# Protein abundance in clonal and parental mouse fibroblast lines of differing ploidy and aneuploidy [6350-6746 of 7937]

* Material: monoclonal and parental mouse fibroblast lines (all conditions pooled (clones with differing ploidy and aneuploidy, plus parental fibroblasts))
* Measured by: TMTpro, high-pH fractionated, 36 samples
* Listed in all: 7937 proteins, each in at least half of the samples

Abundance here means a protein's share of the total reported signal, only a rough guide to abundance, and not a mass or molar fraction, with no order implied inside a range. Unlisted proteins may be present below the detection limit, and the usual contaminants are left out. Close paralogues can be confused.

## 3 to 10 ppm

| symbol | name |
| --- | --- |
| 1700009N14Rik | GTP-binding nuclear protein Ran |
| 1700123O20Rik | Uncharacterized protein |
| 2210016L21Rik | Protein CUSTOS |
| 3300002I08Rik | submitted name: Zinc-finger protein in podocyte III |
| A0A097PUG4 | submitted name: Anti-lox-1 15C4 light chain |
| Aamdc | submitted name: Adipogenesis associated Mth938 domain containing |
| Abcc5 | ATP-binding cassette sub-family C member 5 |
| Abhd13 | Protein ABHD13 |
| Abhd14a | submitted name: Abhydrolase domain containing 14A |
| Abhd2 | Monoacylglycerol lipase ABHD2 |
| Abitram | Protein Abitram |
| Acy3 | N-acyl-aromatic-L-amino acid amidohydrolase (carboxylate-forming) |
| Adat3 | Probable inactive tRNA-specific adenosine deaminase-like protein 3 |
| Aga | N(4)-(beta-N-acetylglucosaminyl)-L-asparaginase |
| Ak5 | Adenylate kinase isoenzyme 5 |
| Ak6 | Adenylate kinase isoenzyme 6 |
| Akap11 | submitted name: A kinase (PRKA) anchor protein 11 |
| Alg10b | Dol-P-Glc:Glc(2)Man(9)GlcNAc(2)-PP-Dol alpha-1,2-glucosyltransferase |
| Alox5ap | Arachidonate 5-lipoxygenase-activating protein |
| Ankrd11 | submitted name: Ankyrin repeat domain 11 |
| Ankrd27 | submitted name: VPS9-ankyrin-repeat protein |
| Ap4b1 | AP complex subunit beta |
| Ap4m1 | AP-4 complex subunit mu-1 |
| Arfrp1 | ADP-ribosylation factor-related protein 1 |
| Arhgap12 | submitted name: Rho GTPase activating protein 12 |
| Arhgap22 | Rho GTPase-activating protein 22 |
| Arhgap24 | submitted name: Rho GTPase activating protein 24 |
| Arhgap32 | Rho GTPase-activating protein 32 |
| Arhgap39 | submitted name: Rho GTPase activating protein 39 |
| Arhgef10l | Rho guanine nucleotide exchange factor 10-like protein |
| Arid4b | AT-rich interactive domain-containing protein 4B |
| Arl5b | submitted name: ADP-ribosylation factor-like 5B |
| Armcx4 | submitted name: Armadillo repeat containing, X-linked 4 |
| Asf1a | Histone chaperone ASF1A |
| Atg13 | Autophagy-related protein 13 |
| Bach1 | Transcription regulator protein BACH1 |
| Bbc3 | submitted name: BCL2 binding component 3 |
| Bbx | HMG box transcription factor BBX |
| BC094435 | submitted name: BC094435 protein |
| Bcl2l11 | Bcl-2-like protein 11 |
| Bdh1 | D-beta-hydroxybutyrate dehydrogenase, mitochondrial |
| Bdh2 | Dehydrogenase/reductase SDR family member 6 |
| Bicra | BRD4-interacting chromatin-remodeling complex-associated protein |
| Bltp2 | Bridge-like lipid transfer protein family member 2 |
| Bmi1 | Polycomb complex protein BMI-1 |
| Bnip3l | BCL2/adenovirus E1B 19 kDa protein-interacting protein 3-like |
| Borcs6 | BLOC-1-related complex subunit 6 |
| Braf | Serine/threonine-protein kinase B-raf |
| Btbd9 | BTB/POZ domain-containing protein 9 |
| C184 | submitted name: C184S protein |
| C3 | Complement C3 |
| Casd1 | N-acetylneuraminate (7)9-O-acetyltransferase |
| Ccdc59 | Thyroid transcription factor 1-associated protein 26 |
| Ccn3 | CCN family member 3 |
| Ccn4 | WNT1-inducible-signaling pathway protein 1 |
| Ccnb1 | G2/mitotic-specific cyclin-B1 |
| Ccnd1 | G1/S-specific cyclin-D1 |
| Ccnd2 | G1/S-specific cyclin-D2 |
| Cd68 | submitted name: CD68 antigen |
| Cep120 | Centrosomal protein of 120 kDa |
| Cep128 | Centrosomal protein of 128 kDa |
| Cep135 | Centrosomal protein of 135 kDa |
| Cep192 | submitted name: Centrosomal protein 192 |
| Cep350 | Centrosome-associated protein 350 |
| Cep85 | Centrosomal protein of 85 kDa |
| Cgn | submitted name: Cingulin |
| Chsy3 | Chondroitin sulfate synthase 3 |
| Clcn4 | H(+)/Cl(-) exchange transporter 4 |
| Clec16a | Protein CLEC16A |
| Clk4 | Dual specificity protein kinase CLK4 |
| Cmip | C-Maf-inducing protein |
| Cnep1r1 | Nuclear envelope phosphatase-regulatory subunit 1 |
| Cnksr3 | Connector enhancer of kinase suppressor of ras 3 |
| Col2a1 | Collagen alpha-1(II) chain |
| Coprs | Coordinator of PRMT5 and differentiation stimulator |
| Coq10a | submitted name: Coenzyme Q10A |
| Cox6a1 | Cytochrome c oxidase subunit |
| Cpsf4 | Cleavage and polyadenylation specificity factor subunit 4 |
| Crtc1 | CREB-regulated transcription coactivator 1 |
| Crybg1 | submitted name: Crystallin beta-gamma domain containing 1 |
| Ctbs | Di-N-acetylchitobiase |
| Cuedc1 | submitted name: CUE domain containing 1 |
| Cyb561a3 | Lysosomal membrane ascorbate-dependent ferrireductase CYB561A3 |
| Cyp26b1 | Cytochrome P450 26B1 |
| Cys1 | submitted name: Cystin 1 |
| D3YZK4 | Transcription initiation factor TFIID subunit |
| Dck | Deoxynucleoside kinase domain-containing protein |
| Dcun1d2 | DCN1-like protein 2 |
| Ddx28 | Probable ATP-dependent RNA helicase DDX28 |
| Ddx55 | ATP-dependent RNA helicase DDX55 |
| Def8 | submitted name: Differentially expressed in FDCP 8 |
| Depdc5 | GATOR1 complex protein DEPDC5 |
| Dffa | DNA fragmentation factor subunit alpha |
| Dhrsx | Polyprenol dehydrogenase |
| Dmac2 | Distal membrane-arm assembly complex protein 2 |
| Dnajc14 | DnaJ homolog subfamily C member 14 |
| Dnajc30 | DnaJ homolog subfamily C member 30, mitochondrial |
| Dock2 | Dedicator of cytokinesis protein 2 |
| Dock8 | submitted name: Dedicator of cytokinesis 8 |
| Dock9 | submitted name: Dock9 protein |
| Dscc1 | Sister chromatid cohesion protein DCC1 |
| E9PWV7 | submitted name: GTP binding protein 3 |
| E9QQ18 | submitted name: Proteoglycan 4 (megakaryocyte stimulating factor, articular superficial zone protein) |
| Eef1akmt4-Ece2 | EEF1AKMT4-ECE2 readthrough transcript protein |
| Eeig2 | submitted name: Family with sequence similarity 102, member B |
| Emp2 | Epithelial membrane protein 2 |
| Enpp5 | submitted name: MKIAA4152 protein |
| Ercc1 | DNA excision repair protein ERCC-1 |
| Ercc5 | submitted name: Excision repair cross-complementing rodent repair deficiency, complementation group 5 |
| Ero1b | submitted name: Endoplasmic reticulum oxidoreductase 1 beta |
| Etl4 | submitted name: Enhancer trap locus 4 |
| Exd2 | 3'-5' exonuclease domain-containing protein |
| F8a | Factor VIII intron 22 protein |
| Faim | submitted name: Fas apoptotic inhibitory molecule |
| Fam120b | Constitutive coactivator of peroxisome proliferator-activated receptor gamma |
| Fam8a1 | submitted name: Family with sequence similarity 8, member A1 |
| Fas | Tumor necrosis factor receptor superfamily member 6 |
| Fbh1 | DNA 3'-5' helicase |
| Fbxl15 | F-box/LRR-repeat protein 15 |
| Fchsd2 | F-BAR and double SH3 domains protein 2 |
| Fdx2 | Ferredoxin-2, mitochondrial |
| Fem1b | Protein fem-1 homolog B |
| Ferry3 | FERRY endosomal RAB5 effector complex subunit 3 |
| Flad1 | FAD synthase |
| Fmc1 | Protein FMC1 homolog |
| Frk | Tyrosine-protein kinase FRK |
| Gba2 | Non-lysosomal glucosylceramidase |
| Gfod2 | Glucose-fructose oxidoreductase domain-containing protein 2 |
| Ggact | Gamma-glutamylaminecyclotransferase |
| Ggct | Gamma-glutamylcyclotransferase |
| Gins4 | DNA replication complex GINS protein SLD5 |
| Gm45717 | submitted name: Predicted gene 45717 |
| Gm5409 | submitted name: Try10-like trypsinogen |
| Gm56451 | submitted name: Predicted gene, 56451 |
| Gmeb1 | SAND domain-containing protein |
| Gmeb2 | Glucocorticoid modulatory element-binding protein 2 |
| Gpr176 | G-protein coupled receptor 176 |
| Gpr39 | submitted name: G protein-coupled receptor 39 |
| Gramd2b | GRAM domain-containing protein |
| Grk5 | G protein-coupled receptor kinase 5 |
| Gtpbp6 | submitted name: GTP binding protein 6 (putative) |
| Haus4 | HAUS augmin-like complex subunit 4 |
| Hdac8 | Histone deacetylase 8 |
| Hells | Lymphocyte-specific helicase |
| Hhat | submitted name: Hedgehog acyltransferase |
| Hook2 | Protein Hook homolog 2 |
| Hpgd | 15-hydroxyprostaglandin dehydrogenase [NAD(+)] |
| Hps1 | submitted name: HPS1, biogenesis of lysosomal organelles complex 3 subunit 1 |
| Hps6 | BLOC-2 complex member HPS6 |
| Hs6st2 | Heparan-sulfate 6-O-sulfotransferase 2 |
| Hspb7 | Heat shock protein beta-7 |
| Hykk | Hydroxylysine kinase |
| Ifi35 | Interferon-induced 35 kDa protein homolog |
| Ift57 | Intraflagellar transport protein 57 homolog |
| Iglon5 | IgLON family member 5 |
| Il17ra | Interleukin-17 receptor A |
| Il1r1 | Interleukin-1 receptor type 1 |
| Ing1 | Inhibitor of growth protein 1 |
| Insig2 | Insulin-induced gene 2 protein |
| Ints15 | Integrator complex subunit 15 |
| Irf2 | Interferon regulatory factor 2 |
| Josd2 | Josephin-2 |
| Jph2 | Junctophilin-2 |
| Kansl3 | KAT8 regulatory NSL complex subunit 3 |
| Kbtbd2 | submitted name: MKIAA1489 protein |
| Kcnab2 | Voltage-gated potassium channel subunit beta-1 |
| Kdm4b | Lysine-specific demethylase 4B |
| Kdm6a | Lysine-specific demethylase 6A |
| Klc3 | Kinesin light chain 3 |
| Klhl42 | Kelch-like protein 42 |
| Krit1 | submitted name: KRIT1, ankyrin repeat containing |
| Larp6 | La-related protein 6 |
| Leprot | Leptin receptor gene-related protein |
| Lims2 | LIM and senescent cell antigen-like-containing domain protein 2 |
| Lipt1 | BPL/LPL catalytic domain-containing protein |
| Lpcat2 | Lysophosphatidylcholine acyltransferase 2 |
| Lpxn | submitted name: Lpxn protein |
| Lrp4 | Low-density lipoprotein receptor-related protein 4 |
| Lrrc41 | Leucine-rich repeat-containing protein 41 |
| Lrrc45 | Leucine-rich repeat-containing protein 45 |
| Lrrc75a | Leucine-rich repeat-containing protein 75A |
| Lyst | Lysosomal-trafficking regulator |
| Macroh2a3 | Core histone macro-H2A |
| Mad2l1bp | MAD2L1-binding protein |
| Maml1 | Mastermind-like protein 1 |
| Map2k7 | Dual specificity mitogen-activated protein kinase kinase 7 |
| Map4k3 | Mitogen-activated protein kinase kinase kinase kinase 3 |
| Mapkap1 | Target of rapamycin complex 2 subunit MAPKAP1 |
| Mapkbp1 | submitted name: Mitogen-activated protein kinase binding protein 1 |
| Mars2 | Methionine--tRNA ligase, mitochondrial |
| Maz | submitted name: MYC-associated zinc finger protein (purine-binding transcription factor) |
| Mb21d2 | submitted name: Mab-21 domain containing 2 |
| Me3 | NADP-dependent malic enzyme, mitochondrial |
| Med15 | Mediator of RNA polymerase II transcription subunit 15 |
| Med25 | Mediator of RNA polymerase II transcription subunit 25 |
| Megf6 | submitted name: Multiple EGF-like-domains 6 |
| Mettl3 | mRNA m(6)A methyltransferase |
| Mex3a | submitted name: Mex3 RNA binding family member A |
| Mgst1 | Microsomal glutathione S-transferase 1 |
| Mmp19 | Matrix metalloproteinase-19 |
| Mpeg1 | Macrophage-expressed gene 1 protein |
| Mterf3 | Transcription termination factor 3, mitochondrial |
| Mtfmt | Methionyl-tRNA formyltransferase, mitochondrial |
| Mthfd2l | Bifunctional methylenetetrahydrofolate dehydrogenase/cyclohydrolase 2, mitochondrial |
| Mtif3 | submitted name: Mitochondrial translational initiation factor 3 |
| Mzt1 | Mitotic-spindle organizing protein 1 |
| N4bp1 | NEDD4-binding protein 1 |
| N4bp2l2 | NEDD4-binding protein 2-like 2 |
| Nars2 | Asparaginyl-tRNA synthetase |
| Nat9 | Alpha/beta-tubulin-N-acetyltransferase 9 |
| Nbr1 | submitted name: Neighbor of Brca1 gene 1 |
| Ncf4 | submitted name: p40phox |
| Nckap1l | Nck-associated protein 1-like |
| Nedd9 | submitted name: Neural precursor cell expressed, developmentally down-regulated gene 9 |
| Nek1 | non-specific serine/threonine protein kinase |
| Neurl4 | Neuralized-like protein 4 |
| Nhsl2 | NHS-like protein 2 |
| Nhsl3 | NHS-like protein 3 |
| Nkapd1 | submitted name: NKAP domain containing 1 |
| Nkiras2 | NF-kappa-B inhibitor-interacting Ras-like protein 2 |
| Nlrp1b | NACHT, LRR and PYD domains-containing protein 1b allele 1 |
| Nsd1 | submitted name: Nuclear receptor-binding SET-domain protein 1 |
| Nsg1 | Neuronal vesicle trafficking-associated protein 1 |
| Nsmce1 | Non-structural maintenance of chromosomes element 1 homolog |
| Nsmce2 | E3 SUMO-protein ligase NSE2 |
| Nudt14 | Uridine diphosphate glucose pyrophosphatase NUDT14 |
| Nuf2 | Kinetochore protein Nuf2 |
| Oaf | Out at first protein homolog |
| Ociad2 | OCIA domain-containing protein 2 |
| Orai1 | Calcium release-activated calcium channel protein 1 |
| Orai2 | submitted name: Calcium release-activated calcium channel 2 |
| Orc1 | Origin recognition complex subunit 1 |
| Oscp1 | submitted name: Organic solute carrier 1 |
| Otud5 | ubiquitinyl hydrolase 1 |
| P0C913 | Overexpressed in colon carcinoma 1 protein homolog |
| P3h2 | Prolyl 3-hydroxylase 2 |
| Pabpc4l | submitted name: Poly(A) binding protein, cytoplasmic 4-like |
| Pan3 | PAN2-PAN3 deadenylation complex subunit Pan3 |
| Pank3 | Pantothenate kinase 3 |
| Parp2 | Poly [ADP-ribose] polymerase 2 |
| Parp9 | Protein mono-ADP-ribosyltransferase PARP9 |
| Pde1b | Dual specificity calcium/calmodulin-dependent 3',5'-cyclic nucleotide phosphodiesterase 1B |
| Pde3a | cGMP-inhibited 3',5'-cyclic phosphodiesterase 3A |
| Pdrg1 | p53 and DNA damage-regulated protein 1 |
| Phaf1 | Phagosome assembly factor 1 |
| Phkg2 | Phosphorylase b kinase gamma catalytic chain, liver/testis isoform |
| Pigp | submitted name: Phosphatidylinositol glycan anchor biosynthesis, class P |
| Pik3cb | Phosphatidylinositol 4,5-bisphosphate 3-kinase catalytic subunit beta isoform |
| Pithd1 | PITH domain-containing protein 1 |
| Pkig | cAMP-dependent protein kinase inhibitor |
| Pla2g6 | 85/88 kDa calcium-independent phospholipase A2 |
| Pld4 | 5'-3' exonuclease PLD4 |
| Plekha2 | Pleckstrin homology domain-containing family A member 2 |
| Plekhf2 | Pleckstrin homology domain-containing family F member 2 |
| Plekhh3 | Pleckstrin homology domain-containing family H member 3 |
| Plxnb1 | submitted name: Plexin B1 |
| Polrmt | DNA-directed RNA polymerase |
| Ppp2r3a | submitted name: 3222402P14Rik protein |
| Prcc | submitted name: Papillary Renal Cell carcinoma (Translocation-associated) |
| Prkd1 | Serine/threonine-protein kinase D1 |
| Prkg2 | cGMP-dependent protein kinase 2 |
| Prorp | Mitochondrial ribonuclease P catalytic subunit |
| Pstpip1 | submitted name: Proline-serine-threonine phosphatase-interacting protein 1 |
| Ptov1 | Prostate tumor-overexpressed gene 1 protein homolog |
| Ptprj | protein-tyrosine-phosphatase |
| Pus7l | Pseudouridylate synthase PUS7L |
| Pyurf | Protein preY, mitochondrial |
| Q8C2B1 | Uncharacterized protein |
| Q8C306 | Ig-like domain-containing protein |
| Q8K039 | Uncharacterized protein KIAA1143 homolog |
| Rab11fip3 | Rab11 family-interacting protein 3 |
| Rab27b | small monomeric GTPase |
| Rab3a | Ras-related protein Rab-3A |
| Rab40c | submitted name: Rab40C |
| Rab5if | GEL complex subunit OPTI |
| Rabepk | Rab9 effector protein with kelch motifs |
| Rad9a | Cell cycle checkpoint control protein RAD9A |
| Rchy1 | submitted name: Ring finger and CHY zinc finger domain containing 1 |
| Rest | RE1-silencing transcription factor |
| Rfx1 | MHC class II regulatory factor RFX1 |
| Rgcc | Regulator of cell cycle RGCC |
| Rgl3 | Ral guanine nucleotide dissociation stimulator-like 3 |
| Rhbdd1 | Rhomboid-related protein 4 |
| Rhoj | Rho-related GTP-binding protein RhoJ |
| Rnaseh1 | Ribonuclease H1 |
| Rnaset2b | Ribonuclease T2-B |
| Rnf185 | E3 ubiquitin-protein ligase RNF185 |
| Rnf220 | E3 ubiquitin-protein ligase Rnf220 |
| Ror1 | Inactive tyrosine-protein kinase transmembrane receptor ROR1 |
| Rp1 | submitted name: Rp1 protein |
| Rps6ka5 | Ribosomal protein S6 kinase alpha-5 |
| Rps6kb2 | Ribosomal protein S6 kinase beta-2 |
| Rps6kc1 | non-specific serine/threonine protein kinase |
| Rpusd2 | Pseudouridylate synthase RPUSD2 |
| Rpusd3 | Mitochondrial mRNA pseudouridine synthase Rpusd3 |
| Scaper | submitted name: S phase cyclin A-associated protein in the ER |
| Scin | Scinderin |
| Sclt1 | Sodium channel and clathrin linker 1 |
| Scyl3 | Protein-associating with the carboxyl-terminal domain of ezrin |
| Sec22a | Vesicle-trafficking protein SEC22a |
| Sema4c | Semaphorin-4C |
| Sesn3 | submitted name: Sestrin 3 |
| Sfxn5 | Sideroflexin-5 |
| Sgsh | submitted name: N-sulfoglucosamine sulfohydrolase (Sulfamidase) |
| Shprh | E3 ubiquitin-protein ligase SHPRH |
| Shtn1 | Shootin-1 |
| Siglec1 | submitted name: Sialic acid binding Ig-like lectin 1, sialoadhesin |
| Sirt4 | NAD-dependent protein lipoamidase sirtuin-4, mitochondrial |
| Six4 | Homeobox protein SIX4 |
| Slc43a2 | Large neutral amino acids transporter small subunit 4 |
| Slc5a7 | High affinity choline transporter 1 |
| Slit2 | submitted name: MKIAA4141 protein |
| Smad1 | Mothers against decapentaplegic homolog 1 |
| Smg7 | Nonsense-mediated mRNA decay factor SMG7 |
| Smyd3 | [histone H3]-lysine(4) N-trimethyltransferase |
| Snai2 | Zinc finger protein SNAI2 |
| Snx19 | Sorting nexin-19 |
| Sphk1 | submitted name: Sphingosine kinase |
| Sppl3 | submitted name: Signal peptide peptidase 3 |
| Spsb2 | SPRY domain-containing SOCS box protein 2 |
| Sspn | submitted name: Sarcospan |
| St3gal3 | CMP-N-acetylneuraminate-beta-1,4-galactoside alpha-2,3-sialyltransferase |
| St3gal5 | Lactosylceramide alpha-2,3-sialyltransferase |
| Stat5b | Signal transducer and activator of transcription 5B |
| Stk25 | non-specific serine/threonine protein kinase |
| Stoml1 | submitted name: Stomatin-like 1 |
| Suco | submitted name: AI848100 protein |
| Sync | Syncoilin |
| Synj2bp | Synaptojanin-2-binding protein |
| Tbc1d4 | TBC1 domain family member 4 |
| Tcaf1 | TRPM8 channel-associated factor 1 |
| Tcea3 | Transcription elongation factor |
| Tcp11l1 | T-complex protein 11-like protein 1 |
| Tent5a | Terminal nucleotidyltransferase 5A |
| Tesk2 | dual-specificity kinase |
| Tfpi | Tissue factor pathway inhibitor |
| Tgfbr1 | TGF-beta receptor type-1 |
| Thbs3 | Thrombospondin-3 |
| Timeless | Protein timeless homolog |
| Tle2 | Transducin-like enhancer protein 2 |
| Tle5 | TLE family member 5 |
| Tlk2 | submitted name: Tousled-like kinase 2 (Arabidopsis) |
| Tlr2 | Toll-like receptor 2 |
| Tm2d2 | TM2 domain-containing protein 2 |
| Tmc7 | Transmembrane channel-like protein 7 |
| Tmem161a | Transmembrane protein 161A |
| Tmem177 | Transmembrane protein 177 |
| Tmem237 | Transmembrane protein 237 |
| Tmem45a | Transmembrane protein 45A |
| Tmem87b | submitted name: Transmembrane protein 87B |
| Tnrc6a | Trinucleotide repeat-containing gene 6A protein |
| Trafd1 | TRAF-type zinc finger domain-containing protein 1 |
| Trmt10a | tRNA methyltransferase 10 homolog A |
| Tsen54 | tRNA-splicing endonuclease subunit Sen54 |
| Tsr3 | 18S rRNA aminocarboxypropyltransferase |
| Ttc39c | submitted name: Tetratricopeptide repeat domain 39C |
| Ttf1 | Transcription termination factor 1 |
| Ttll6 | Tubulin polyglutamylase TTLL6 |
| Tulp4 | Tubby-related protein 4 |
| Tusc1 | Tumor suppressor candidate gene 1 protein homolog |
| Txnrd3 | Thioredoxin reductase 3 |
| Ube2a | submitted name: Ubiquitin-conjugating enzyme E2A |
| Ube2e2 | Ubiquitin-conjugating enzyme E2 E2 |
| Ube2e3 | Ubiquitin-conjugating enzyme E2 E3 |
| Ube2j2 | E2 ubiquitin-conjugating enzyme |
| Unc119 | Protein unc-119 homolog A |
| Usp28 | Ubiquitin carboxyl-terminal hydrolase 28 |
| Utp23 | rRNA-processing protein UTP23 homolog |
| Uvssa | UV-stimulated scaffold protein A |
| Uxt | Protein UXT |
| Vav1 | Proto-oncogene vav |
| Vav2 | Guanine nucleotide exchange factor VAV2 |
| Vdr | Vitamin D3 receptor |
| Vill | submitted name: Villin-like |
| Vmac | Vimentin-type intermediate filament-associated coiled-coil protein |
| Wac | WW domain-containing adapter protein with coiled-coil |
| Wdr54 | WD repeat-containing protein 54 |
| Wdr73 | Integrator complex assembly factor WDR73 |
| Wdr83 | WD repeat domain-containing protein 83 |
| Xpc | DNA repair protein complementing XP-C cells homolog |
| Xylb | Xylulose kinase |
| Yeats2 | YEATS domain-containing protein 2 |
| Yipf6 | Protein YIPF6 |
| Ypel5 | Protein yippee-like 5 |
| Zbed6 | Zinc finger BED domain-containing protein 6 |
| Zbtb11 | Zinc finger and BTB domain-containing protein 11 |
| Zc3h10 | Zinc finger CCCH domain-containing protein 10 |
| Zdhhc21 | Palmitoyltransferase ZDHHC21 |
| Zfhx4 | submitted name: Zinc finger homeodomain 4 |
| Zfp266 | submitted name: Zinc finger protein 266 |
| Zfp947 | submitted name: Predicted gene, EG210853 |
| Zfyve27 | Protrudin |
| Zfyve9 | Zinc finger FYVE domain-containing protein |
| Znf106 | Zinc finger protein 106 |
| Znf24 | Zinc finger protein 24 |
| Znf277 | Zinc finger protein 277 |
| Znf521 | Zinc finger protein 521 |